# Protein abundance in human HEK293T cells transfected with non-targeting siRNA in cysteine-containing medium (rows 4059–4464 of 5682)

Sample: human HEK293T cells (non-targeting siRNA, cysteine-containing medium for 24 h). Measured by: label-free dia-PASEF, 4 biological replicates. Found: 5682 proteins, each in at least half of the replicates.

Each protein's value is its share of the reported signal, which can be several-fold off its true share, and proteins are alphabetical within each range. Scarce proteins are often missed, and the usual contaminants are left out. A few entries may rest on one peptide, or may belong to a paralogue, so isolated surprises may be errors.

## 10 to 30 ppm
- AARS2
- AARSD1
- ABHD10
- ABL1
- ACAP2
- ACTR10
- AGTRAP
- ALDH1B1
- ANAPC7
- ANKRD11
- ANXA4
- AP1S1
- AP2M1
- APLP2
- ARF6
- ARFGEF1
- ARHGAP12
- ARHGAP19
- ARHGEF1
- ARHGEF18
- ARSA
- ARVCF
- ASAP1
- ASCC2
- ASF1A
- ASPSCR1
- ASS1
- ATG13
- ATG4B
- ATP5MF
- ATP6AP2
- ATRAID
- ATXN3
- AZI2
- BAG5
- BARD1
- BCAS3
- BCL2L12
- BCL2L13
- BET1L
- BLOC1S1
- BRAT1
- BRCA2
- BUD31
- CABLES1
- CACUL1
- CAMK1
- CARMIL1
- CAT
- CBFA2T2
- CCNB2
- CD19
- CD320
- CDC42BPB
- CDC42EP3
- CDCA4
- CDK5RAP3
- CEBPB
- CENPH
- CENPU
- CEP44
- CFAP20
- CHAC2
- CHD1L
- CHD2
- CHMP3
- CITED2
- CLPX
- CNST
- COG3
- COG4
- COMMD4
- COPS9
- CORO7
- CRACD
- CREBZF
- CREM
- CRIP2
- CRYZ
- CRYZL1
- DAB2
- DBT
- DCTD
- DDX31
- DDX47
- DECR1
- DIP2B
- DLG1
- DNAJB2
- DNAJC19
- DNMBP
- DOCK1
- DPCD
- DUS1L
- E2F3
- EED
- EFL1
- EFNB1
- EIF2B2
- ELL
- EN2
- EPC2
- EXOC6B
- EXOC7
- FAHD2A
- FAM114A1
- FAM117A
- FAM193A
- FAM53C
- FAM83H
- FBRSL1
- FBXO2
- FLII
- FOSB
- FUCA2
- GABPB2
- GALM
- GAP43
- GATA2
- GBE1
- GGPS1
- GINS1
- GLIPR2
- GMDS
- GMPPA
- GNA11
- GNB1L
- GNG10
- GPC4
- GPR50
- GPS2
- GSTK1
- GTF2A2
- GTPBP1
- GYG2
- HIKESHI
- HIP1
- HJURP
- HROB
- HSP90AA4P
- HSPA13
- HTT
- ICE1
- ID4
- IDH3B
- IKZF5
- ING1
- IQGAP2
- IQSEC1
- IRS2
- ITGA6
- ITGAV
- ITPR2
- ITSN2
- JCAD
- JMJD1C
- JMY
- KANSL3
- KDM2B
- KIAA0319L
- KIF18B
- KIF21A
- KIN
- LACTB2
- LAMTOR2
- LARP6
- LARP7
- LCMT1
- LIN54
- LIN9
- LIPA
- LZTS2
- MACIR
- MACROD1
- MAFG
- MBNL3
- MEAK7
- MECOM
- MED7
- METTL1
- METTL14
- MEX3B
- MGARP
- MID1IP1
- MINPP1
- MLEC
- MMGT1
- MPDZ
- MPP1
- MRPL30
- MRPS14
- MSTO1
- MTHFD1L
- MVB12A
- MVD
- MYBL2
- MYC
- MYO6
- MYO9B
- NABP2
- NCAPD3
- NCKIPSD
- NCLN
- NCOA4
- NDUFS2
- NELFCD
- NF2
- NFATC1
- NFKBIA
- NMRAL1
- NOC4L
- NOL6
- NOVA1
- NRCAM
- NT5C3B
- NUFIP1
- ORC3
- OTUD3
- OXLD1
- PALM3
- PALS1
- PATJ
- PAX6
- PBX1
- PBX2
- PGM2L1
- PHLDB1
- PI4K2A
- PIP4P1
- PISD
- PKN1
- PLCB3
- PLEKHG3
- PODXL
- POLD2
- POLR2G
- POLR3E
- POLR3F
- POLR3GL
- POP4
- POP7
- POU3F2
- PPIC
- PPIL2
- PPP1R18
- PPP1R35
- PPP2R1B
- PRCP
- PRDM10
- PRIM2
- PRPSAP1
- PTGES2
- PUS1
- PYCR1
- PYURF
- QPRT
- RAB11FIP2
- RAB4A
- RABGAP1L
- RALGAPA1
- RASAL2
- RBM15B
- RBP1
- RC3H2
- RECQL4
- RELCH
- RHOT2
- RMDN1
- RNF34
- RNF5
- ROBO1
- RPAP2
- RPL7L1
- RPP30
- RRAGC
- RRAS2
- RSBN1
- RSBN1L
- SALL1
- SATB2
- SCPEP1
- SDC1
- SEC11A
- SEC24D
- SEC61A1
- SEH1L
- SEL1L
- SENP6
- SERINC1
- SESN2
- SETD5
- SHC1
- SHOC2
- SIMC1
- SLC35F6
- SLC38A10
- SLC6A15
- SLIT2
- SLMAP
- SMAD4
- SMARCAL1
- SMIM20
- SMOC1
- SMYD5
- SNAPC5
- SNX4
- SOS1
- SP8
- SPCS3
- SRBD1
- SSH2
- STAT3
- STAT5B
- STRIP1
- STXBP2
- STXBP3
- SUMF1
- TAF13
- TAF2
- TAF3
- TBC1D13
- TBL1X
- TBX3
- TCF4
- TDRD3
- TENT4B
- TEPSIN
- TGOLN2
- TIMM10B
- TMED4
- TMEM131
- TMEM131L
- TMEM179B
- TMEM9
- TMEM97
- TMOD1
- TP53I3
- TPRKB
- TRAPPC4
- TRIM23
- TSC2
- TTC19
- TTF1
- TUBGCP2
- TVP23B/TVP23C
- TXNL4A
- TYSND1
- UBALD1
- UBE4B
- UBXN2B
- UBXN4
- UFL1
- UHRF1
- USP11
- USP16
- USP22
- USP25
- USP54
- UTP11
- VAMP4
- VPS26B
- VPS37B
- WDR36
- WDR4
- WDR74
- WIPI2
- XRN1
- YKT6
- YRDC
- ZCCHC3
- ZCRB1
- ZDHHC5
- ZEB2
- ZFP37
- ZHX3
- ZMAT3
- ZNF446
- ZNF639
- ZNF646
- ZNF688
- ZWILCH

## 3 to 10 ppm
- ALMS1
- APOOL
- ARHGAP35
- ASPH
- BDH2
- CASP6
- CDK5RAP2
- DPYSL4
- ERBIN
- EYA4
- GON4L
- GTF3C1
- IP6K1
- MAN2B1
- MBD4
- NDUFS1
- PMPCA
- PRIM1
- PTPN13
- RAB18
- RAF1
- RBM19
- REXO1
- UBN1
- ZNF740